## Ift25, Intraflagellar transport protein 25 homolog in Rattus norvegicus

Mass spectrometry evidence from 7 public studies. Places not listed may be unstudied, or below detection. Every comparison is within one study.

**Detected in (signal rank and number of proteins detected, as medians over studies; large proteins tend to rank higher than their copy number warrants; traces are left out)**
* PC12 cells: rank 1700 of 3900 (1 study)
* testis: rank 2000 of 4400 (2 studies, 1700 to 2200)
* spinal cord: rank 3500 of 7100 (1 study)
* hippocampus: rank 4700 of 7300 (2 studies, 3900 to 5500)
* INS-1E cells: rank 6000 of 10000 (1 study)

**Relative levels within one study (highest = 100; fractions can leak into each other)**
* testis 100, lung 17
* fractions of INS-1E cells: cytoplasm 100, whole 17, membranes 3, nucleus 2

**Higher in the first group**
* cryoapplication spinal cord injury site vs intact (15 h), in spinal cord of adult Sprague-Dawley rats: 1.6-fold (n=2)

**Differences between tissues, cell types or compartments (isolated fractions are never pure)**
* cytoplasm vs total lysate, in Rattus norvegicus INS-1E cells: 4.5-fold higher (n=3)
* testis vs kidney, in Rattus norvegicus: quantified only in testis (n=4)